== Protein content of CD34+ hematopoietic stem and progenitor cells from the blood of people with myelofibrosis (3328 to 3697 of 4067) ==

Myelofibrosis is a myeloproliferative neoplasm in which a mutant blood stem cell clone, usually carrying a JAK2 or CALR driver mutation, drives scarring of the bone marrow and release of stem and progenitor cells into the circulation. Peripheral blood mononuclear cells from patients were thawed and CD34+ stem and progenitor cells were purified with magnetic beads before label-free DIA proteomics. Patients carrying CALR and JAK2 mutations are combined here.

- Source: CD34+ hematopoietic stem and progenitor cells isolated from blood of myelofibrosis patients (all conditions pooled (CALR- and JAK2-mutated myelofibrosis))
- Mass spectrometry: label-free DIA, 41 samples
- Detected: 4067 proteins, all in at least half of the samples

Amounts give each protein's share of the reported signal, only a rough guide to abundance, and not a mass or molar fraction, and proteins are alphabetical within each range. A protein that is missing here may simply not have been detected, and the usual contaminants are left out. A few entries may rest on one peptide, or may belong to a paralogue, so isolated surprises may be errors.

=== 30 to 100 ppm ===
Gene name,Description
ABAT,"4-aminobutyrate aminotransferase, mitochondrial"
ABCB10,"ATP-binding cassette sub-family B member 10, mitochondrial"
ABCB7,"Iron-sulfur clusters transporter ABCB7, mitochondrial"
ABCC1,Multidrug resistance-associated protein 1
ABCF3,ATP-binding cassette sub-family F member 3
ABHD16A,Phosphatidylserine lipase ABHD16A
ABI2,Abl interactor 2
ACSL4,Long-chain-fatty-acid--CoA ligase 4
ACSS2,"Acetyl-coenzyme A synthetase, cytoplasmic"
ACTR10,Actin-related protein 10
ADPGK,ADP-dependent glucokinase
ADPRH,ADP-ribosylhydrolase ARH1
AHCYL1,S-adenosylhomocysteine hydrolase-like protein 1
AK4,"Adenylate kinase 4, mitochondrial"
AKAP13,A-kinase anchor protein 13
ALG1,Chitobiosyldiphosphodolichol beta-mannosyltransferase
ANKFY1,Rabankyrin-5
ANKMY2,Ankyrin repeat and MYND domain-containing protein 2
ANO10,Anoctamin-10
AP3M1,AP-3 complex subunit mu-1
APOA4,Apolipoprotein A-IV
APPL2,DCC-interacting protein 13-beta
ARHGAP27,Rho GTPase-activating protein 27
ARMC6,Armadillo repeat-containing protein 6
ARMC8,Armadillo repeat-containing protein 8
ARMCX3,Armadillo repeat-containing X-linked protein 3
ARSB,Arylsulfatase B
ASAP2,"Arf-GAP with SH3 domain, ANK repeat and PH domain-containing protein 2"
ATL1,Atlastin-1
ATM,Serine-protein kinase ATM
ATP1B1,Sodium/potassium-transporting ATPase subunit beta-1
ATP6AP2,Renin receptor
ATPAF2,ATP synthase mitochondrial F1 complex assembly factor 2
AVEN,Cell death regulator Aven
AZGP1,Zinc-alpha-2-glycoprotein
BABAM2,BRISC and BRCA1-A complex member 2
BCKDK,Branched-chain alpha-ketoacid dehydrogenase kinase
BCR,Breakpoint cluster region protein
BECN1,Beclin-1
BLOC1S2,Biogenesis of lysosome-related organelles complex 1 subunit 2
BYSL,Bystin
C11orf98,Uncharacterized protein C11orf98
C2orf49,Ashwin
C9orf64,
CARD9,Caspase recruitment domain-containing protein 9
CARMIL2,"Capping protein, Arp2/3 and myosin-I linker protein 2"
CASK,Peripheral plasma membrane protein CASK
CASP10,Caspase-10
CBL,E3 ubiquitin-protein ligase CBL
CD3E,T-cell surface glycoprotein CD3 epsilon chain
CD3G,T-cell surface glycoprotein CD3 gamma chain
CEBPZ,CCAAT/enhancer-binding protein zeta
CEP170,Centrosomal protein of 170 kDa
CEP41,Centrosomal protein of 41 kDa
CHD2,Chromodomain-helicase-DNA-binding protein 2
CHD3,Chromodomain-helicase-DNA-binding protein 3
CHP1,Calcineurin B homologous protein 1
CIZ1,Cip1-interacting zinc finger protein
CKB,Creatine kinase B-type
CLCC1,Chloride channel CLIC-like protein 1
CLGN,Calmegin
CMTR1,Cap-specific mRNA (nucleoside-2'-O-)-methyltransferase 1
CNOT10,CCR4-NOT transcription complex subunit 10
CNPY4,Protein canopy homolog 4
CNTRL,Centriolin
COG4,Conserved oligomeric Golgi complex subunit 4
COMMD10,COMM domain-containing protein 10
CPNE2,Copine-2
CROCC,Rootletin
CTDP1,RNA polymerase II subunit A C-terminal domain phosphatase
CTNND1,Catenin delta-1
CUL1,Cullin-1
CXorf38,Uncharacterized protein CXorf38
CYP51A1,Lanosterol 14-alpha demethylase
CYRIA,CYFIP-related Rac1 interactor A
DAP,Death-associated protein 1
DAXX,Death domain-associated protein 6
DBR1,Lariat debranching enzyme
DHTKD1,2-oxoadipate dehydrogenase complex component E1
DHX8,ATP-dependent RNA helicase DHX8
DIAPH2,Protein diaphanous homolog 2
DLG1,Disks large homolog 1
DMAC2L,"ATP synthase subunit s, mitochondrial"
DNAJC21,DnaJ homolog subfamily C member 21
DUSP23,Dual specificity protein phosphatase 23
ECE1,Endothelin-converting enzyme 1
ECHDC3,"Enoyl-CoA hydratase domain-containing protein 3, mitochondrial"
ELOVL7,Very long chain fatty acid elongase 7
EMC3,ER membrane protein complex subunit 3
ENPP4,Bis(5'-adenosyl)-triphosphatase ENPP4
EPHX1,Epoxide hydrolase 1
EPN1,Epsin-1
ERBIN,Erbin
ERCC5,DNA excision repair protein ERCC-5
ERLEC1,Endoplasmic reticulum lectin 1
EXOC2,Exocyst complex component 2
EXOSC3,Exosome complex component RRP40
EYA3,Protein phosphatase EYA3
FAHD2A,"Oxaloacetate tautomerase FAHD2A, mitochondrial"
FAM210A,Protein FAM210A
FAM234A,Protein FAM234A
FAM3C,Protein FAM3C
FCGRT,IgG receptor FcRn large subunit p51
FDFT1,Squalene synthase
FGR,Tyrosine-protein kinase Fgr
FIBP,Acidic fibroblast growth factor intracellular-binding protein
FKBP10,Peptidyl-prolyl cis-trans isomerase FKBP10
FN3K,Fructosamine-3-kinase
FNBP1L,Formin-binding protein 1-like
FNBP4,Formin-binding protein 4
FTO,Alpha-ketoglutarate-dependent dioxygenase FTO
FUCA2,Plasma alpha-L-fucosidase
GALK2,N-acetylgalactosamine kinase
GALM,Galactose mutarotase
GAN,Gigaxonin
GFPT1,Glutamine--fructose-6-phosphate aminotransferase [isomerizing] 1
GIMAP5,GTPase IMAP family member 5
GINS1,DNA replication complex GINS protein PSF1
GNPDA1,Glucosamine-6-phosphate deaminase 1
GOLGA2,Golgin subfamily A member 2
GOLGB1,Golgin subfamily B member 1
GOLIM4,Golgi integral membrane protein 4
GOLPH3L,Golgi phosphoprotein 3-like
GPATCH8,G patch domain-containing protein 8
GSK3B,Glycogen synthase kinase-3 beta
GSPT2,Eukaryotic peptide chain release factor GTP-binding subunit ERF3B
GTF3C1,General transcription factor 3C polypeptide 1
GYPC,Glycophorin-C
HARS2,"Histidine--tRNA ligase, mitochondrial"
HBS1L,HBS1-like protein
HEATR3,HEAT repeat-containing protein 3
HIKESHI,Protein Hikeshi
HLA-DQB1,"HLA class II histocompatibility antigen, DQ beta 1 chain"
HLA-F,"HLA class I histocompatibility antigen, alpha chain F"
HNRNPLL,Heterogeneous nuclear ribonucleoprotein L-like
HTT,Huntingtin
IFIT3,Interferon-induced protein with tetratricopeptide repeats 3
IGF2R,Cation-independent mannose-6-phosphate receptor
INPPL1,"Phosphatidylinositol 3,4,5-trisphosphate 5-phosphatase 2"
IPO4,Importin-4
ISCU,Iron-sulfur cluster assembly enzyme ISCU
ITGA2,Integrin alpha-2
ITGA4,Integrin alpha-4
KNG1,Kininogen-1
KPNA1,Importin subunit alpha-5
L2HGDH,"L-2-hydroxyglutarate dehydrogenase, mitochondrial"
LAMTOR5,Ragulator complex protein LAMTOR5
LARS2,"Leucine--tRNA ligase, mitochondrial"
LAT2,Linker for activation of T-cells family member 2
LDAH,Lipid droplet-associated hydrolase
LPP,Lipoma-preferred partner
LRRC57,Leucine-rich repeat-containing protein 57
LUC7L,Putative RNA-binding protein Luc7-like 1
LYPLA1,Acyl-protein thioesterase 1
LYPLAL1,Lysophospholipase-like protein 1
LYSMD2,LysM and putative peptidoglycan-binding domain-containing protein 2
MAEA,E3 ubiquitin-protein transferase MAEA
MAN2A1,Alpha-mannosidase 2
MAN2A2,Alpha-mannosidase 2x
MAN2C1,Alpha-mannosidase 2C1
MAOB,Amine oxidase [flavin-containing] B
MAP4K1,Mitogen-activated protein kinase kinase kinase kinase 1
MAP4K2,Mitogen-activated protein kinase kinase kinase kinase 2
MBD3,Methyl-CpG-binding domain protein 3
MBNL1,Muscleblind-like protein 1
MBP,Myelin basic protein
MCEE,"Methylmalonyl-CoA epimerase, mitochondrial"
MCMBP,Mini-chromosome maintenance complex-binding protein
METTL16,RNA N(6)-adenosine-methyltransferase METTL16
MFSD10,Major facilitator superfamily domain-containing protein 10
MICU2,"Calcium uptake protein 2, mitochondrial"
MIDEAS,Mitotic deacetylase-associated SANT domain protein
MINDY1,Ubiquitin carboxyl-terminal hydrolase MINDY-1
MLST8,Target of rapamycin complex subunit LST8
MLYCD,"Malonyl-CoA decarboxylase, mitochondrial"
MOSPD2,Motile sperm domain-containing protein 2
MRPL14,Large ribosomal subunit protein uL14m
MRPL15,Large ribosomal subunit protein uL15m
MRPL28,Large ribosomal subunit protein bL28m
MRPL32,Large ribosomal subunit protein bL32m
MRPL38,Large ribosomal subunit protein mL38
MRPL4,Large ribosomal subunit protein uL4m
MRPS17,Small ribosomal subunit protein uS17m
MRPS28,Small ribosomal subunit protein bS1m
MRPS34,Small ribosomal subunit protein mS34
MRPS35,Small ribosomal subunit protein mS35
MRPS7,Small ribosomal subunit protein uS7m
MSH3,DNA mismatch repair protein Msh3
MT-ND4,NADH-ubiquinone oxidoreductase chain 4
MTPAP,"Poly(A) RNA polymerase, mitochondrial"
MYCBP2,E3 ubiquitin-protein ligase MYCBP2
MYD88,Myeloid differentiation primary response protein MyD88
MYEF2,Myelin expression factor 2
MYO9B,Unconventional myosin-IXb
NACC1,Nucleus accumbens-associated protein 1
NBAS,NBAS subunit of NRZ tethering complex
NCAPD2,Condensin complex subunit 1
NCKAP1,Nck-associated protein 1
NCOR1,Nuclear receptor corepressor 1
NDUFA11,NADH dehydrogenase [ubiquinone] 1 alpha subcomplex subunit 11
NDUFA12,NADH dehydrogenase [ubiquinone] 1 alpha subcomplex subunit 12
NDUFB1,NADH dehydrogenase [ubiquinone] 1 beta subcomplex subunit 1
NECTIN2,Nectin-2
NEDD4,E3 ubiquitin-protein ligase NEDD4
NFATC2,"Nuclear factor of activated T-cells, cytoplasmic 2"
NFE2,Transcription factor NF-E2 45 kDa subunit
NGLY1,Peptide-N(4)-(N-acetyl-beta-glucosaminyl)asparagine amidase
NID1,Nidogen-1
NMNAT1,Nicotinamide/nicotinic acid mononucleotide adenylyltransferase 1
NMNAT3,Nicotinamide/nicotinic acid mononucleotide adenylyltransferase 3
NUB1,NEDD8 ultimate buster 1
NUDCD3,NudC domain-containing protein 3
NXF1,Nuclear RNA export factor 1
OAS3,2'-5'-oligoadenylate synthase 3
ODF2,Outer dense fiber protein 2
P2RX1,P2X purinoceptor 1
PAPSS2,Bifunctional 3'-phosphoadenosine 5'-phosphosulfate synthase 2
PARP14,Protein mono-ADP-ribosyltransferase PARP14
PARS2,"Probable proline--tRNA ligase, mitochondrial"
PCIF1,mRNA (2'-O-methyladenosine-N(6)-)-methyltransferase
PDLIM5,PDZ and LIM domain protein 5
PDPR,"Pyruvate dehydrogenase phosphatase regulatory subunit, mitochondrial"
PELO,Protein pelota homolog
PGP,Glycerol-3-phosphate phosphatase
PHKA2,"Phosphorylase b kinase regulatory subunit alpha, liver isoform"
PHPT1,14 kDa phosphohistidine phosphatase
PHYKPL,5-phosphohydroxy-L-lysine phospho-lyase
PIK3AP1,Phosphoinositide 3-kinase adapter protein 1
PIK3CG,"Phosphatidylinositol 4,5-bisphosphate 3-kinase catalytic subunit gamma isoform"
PIK3R4,Phosphoinositide 3-kinase regulatory subunit 4
PIP4K2C,Phosphatidylinositol 5-phosphate 4-kinase type-2 gamma
PIP4P2,"Type 2 phosphatidylinositol 4,5-bisphosphate 4-phosphatase"
PLBD2,Putative phospholipase B-like 2
POLDIP2,Polymerase delta-interacting protein 2
POLR1G,DNA-directed RNA polymerase I subunit RPA34
PON2,Serum paraoxonase/arylesterase 2
POR,NADPH--cytochrome P450 reductase
PPHLN1,Periphilin-1
PPIH,Peptidyl-prolyl cis-trans isomerase H
PPIL2,RING-type E3 ubiquitin-protein ligase PPIL2
PPOX,Protoporphyrinogen oxidase
PPP1CB,Serine/threonine-protein phosphatase PP1-beta catalytic subunit
PPP1R10,Serine/threonine-protein phosphatase 1 regulatory subunit 10
PPP1R14A,Protein phosphatase 1 regulatory subunit 14A
PPP2CA,Serine/threonine-protein phosphatase 2A catalytic subunit alpha isoform
PPP2R5A,Serine/threonine-protein phosphatase 2A 56 kDa regulatory subunit alpha isoform
PPP4R1,Serine/threonine-protein phosphatase 4 regulatory subunit 1
PQBP1,Polyglutamine-binding protein 1
PRCC,Proline-rich protein PRCC
PRKRA,Interferon-inducible double-stranded RNA-dependent protein kinase activator A
PRPF39,Pre-mRNA-processing factor 39
PSMD10,26S proteasome non-ATPase regulatory subunit 10
PTEN,"Phosphatidylinositol 3,4,5-trisphosphate 3-phosphatase and dual-specificity protein phosphatase PTEN"
PUS7,Pseudouridylate synthase 7 homolog
PXN,Paxillin
PYCR2,Pyrroline-5-carboxylate reductase 2
QSOX1,Sulfhydryl oxidase 1
RAB38,Ras-related protein Rab-38
RAB3GAP1,Rab3 GTPase-activating protein catalytic subunit
RABGAP1,Rab GTPase-activating protein 1
RABGEF1,Rab5 GDP/GTP exchange factor
RBM12B,RNA-binding protein 12B
RBM15,RNA-binding protein 15
RBM3,RNA-binding protein 3
RIDA,2-iminobutanoate/2-iminopropanoate deaminase
RIOX2,Ribosomal oxygenase 2
RNF214,RING finger protein 214
RNF31,E3 ubiquitin-protein ligase RNF31
RPF2,Ribosome production factor 2 homolog
RPRD1A,Regulation of nuclear pre-mRNA domain-containing protein 1A
RPS6KA1,Ribosomal protein S6 kinase alpha-1
RRP7A,Ribosomal RNA-processing protein 7 homolog A
RSRC1,Serine/Arginine-related protein 53
RWDD1,RWD domain-containing protein 1
SBDS,Ribosome maturation protein SBDS
SCAF8,SR-related and CTD-associated factor 8
SCO1,"Protein SCO1 homolog, mitochondrial"
SCPEP1,Retinoid-inducible serine carboxypeptidase
SDAD1,Protein SDA1 homolog
SEC62,Translocation protein SEC62
SELENOT,Thioredoxin reductase-like selenoprotein T
SERINC1,Serine incorporator 1
SERPIND1,Heparin cofactor 2
SETD2,Histone-lysine N-methyltransferase SETD2
SLAIN2,SLAIN motif-containing protein 2
SLC15A4,Solute carrier family 15 member 4
SLC25A4,ADP/ATP translocase 1
SLC38A10,Solute carrier family 38 member 10
SLC39A7,Zinc transporter SLC39A7
SLC4A1AP,Kanadaptin
SNAPIN,SNARE-associated protein Snapin
SNX9,Sorting nexin-9
SPG21,Maspardin
SPR,Sepiapterin reductase
SQSTM1,Sequestosome-1
STAG1,Cohesin subunit SA-1
STAU1,Double-stranded RNA-binding protein Staufen homolog 1
STAU2,Double-stranded RNA-binding protein Staufen homolog 2
STK38,Serine/threonine-protein kinase 38
STRIP1,Striatin-interacting protein 1
STUB1,E3 ubiquitin-protein ligase CHIP
SYNE1,Nesprin-1
SYTL1,Synaptotagmin-like protein 1
TBCE,Tubulin-specific chaperone E
TBK1,Serine/threonine-protein kinase TBK1
TBL2,Transducin beta-like protein 2
TGM2,Protein-glutamine gamma-glutamyltransferase 2
THEM4,Acyl-coenzyme A thioesterase THEM4
THTPA,Thiamine-triphosphatase
THUMPD3,tRNA (guanine(6)-N(2))-methyltransferase THUMP3
TIMP2,Metalloproteinase inhibitor 2
TMED8,Protein TMED8
TMEM11,"Transmembrane protein 11, mitochondrial"
TMEM256,Transmembrane protein 256
TMLHE,"Trimethyllysine dioxygenase, mitochondrial"
TMUB1,Transmembrane and ubiquitin-like domain-containing protein 1
TOE1,Target of EGR1 protein 1
TOMM5,Mitochondrial import receptor subunit TOM5 homolog
TOR1AIP2,
TP53I3,Quinone oxidoreductase PIG3
TRAPPC4,Trafficking protein particle complex subunit 4
TRIAP1,TP53-regulated inhibitor of apoptosis 1
TRIM24,Transcription intermediary factor 1-alpha
TRIM58,E3 ubiquitin-protein ligase TRIM58
TRIP12,E3 ubiquitin-protein ligase TRIP12
TRIP13,Pachytene checkpoint protein 2 homolog
TRMT1,tRNA (guanine(26)-N(2))-dimethyltransferase
TRMT6,tRNA (adenine(58)-N(1))-methyltransferase non-catalytic subunit TRM6
TSEN34,tRNA-splicing endonuclease subunit Sen34
TTC19,"Tetratricopeptide repeat protein 19, mitochondrial"
TTC27,Tetratricopeptide repeat protein 27
TTC33,Tetratricopeptide repeat protein 33
TUBG1,Tubulin gamma-1 chain
TWSG1,Twisted gastrulation protein homolog 1
TXLNA,Alpha-taxilin
TXNIP,Thioredoxin-interacting protein
UBQLN1,Ubiquilin-1
UBQLN2,Ubiquilin-2
UPF2,Regulator of nonsense transcripts 2
URM1,Ubiquitin-related modifier 1
USP19,Ubiquitin carboxyl-terminal hydrolase 19
UTP18,U3 small nucleolar RNA-associated protein 18 homolog
UTP4,U3 small nucleolar RNA-associated protein 4 homolog
VIRMA,Protein virilizer homolog
VPS26C,Vacuolar protein sorting-associated protein 26C
VPS35L,VPS35 endosomal protein-sorting factor-like
VPS45,Vacuolar protein sorting-associated protein 45
VRK2,Serine/threonine-protein kinase VRK2
VTI1B,Vesicle transport through interaction with t-SNAREs homolog 1B
WDR3,WD repeat-containing protein 3
WNK1,Serine/threonine-protein kinase WNK1
YKT6,Synaptobrevin homolog YKT6
ZBTB8OS,Protein archease
ZMAT2,Zinc finger matrin-type protein 2
ZMYM2,Zinc finger MYM-type protein 2
ZMYND8,MYND-type zinc finger-containing chromatin reader ZMYND8
ZNF598,E3 ubiquitin-protein ligase ZNF598
ZNF806,
ZRANB2,Zinc finger Ran-binding domain-containing protein 2
ZZEF1,Zinc finger ZZ-type and EF-hand domain-containing protein 1

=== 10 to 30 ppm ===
Gene name,Protein
ARID2,AT-rich interactive domain-containing protein 2
ASRGL1,Isoaspartyl peptidase/L-asparaginase
CDC42BPB,Serine/threonine-protein kinase MRCK beta
MED4,Mediator of RNA polymerase II transcription subunit 4
METTL26,Methyltransferase-like 26
NDUFS6,"NADH dehydrogenase [ubiquinone] iron-sulfur protein 6, mitochondrial"
PRORP,Mitochondrial ribonuclease P catalytic subunit
RNF170,E3 ubiquitin-protein ligase RNF170
SCYL1,N-terminal kinase-like protein
TRPV2,Transient receptor potential cation channel subfamily V member 2